**Sus scrofa XP_003126608.2 NADH dehydrogenase**

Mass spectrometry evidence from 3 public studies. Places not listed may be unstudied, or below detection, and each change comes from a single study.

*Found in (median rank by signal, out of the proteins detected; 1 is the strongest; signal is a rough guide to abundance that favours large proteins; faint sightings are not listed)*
heart | no. 180 of 1300 (2 studies, 150 to 210)
skeletal muscle (thigh) | no. 310 of 1700 (1 study)
skeletal muscle (upper arm) | no. 330 of 1600 (1 study)
skeletal muscle | no. 400 of 1800 (2 studies, 250 to 540)
biceps femoris muscle | no. 320 of 910 (1 study)
triceps brachii muscle | no. 340 of 950 (1 study)
muscle satellite cells | no. 1600 of 2700 (1 study)

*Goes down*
skeletal muscle of domestic pigs | DMD exon 52 deletion vs wild type, younger than 1 week | 2.1-fold (n=4)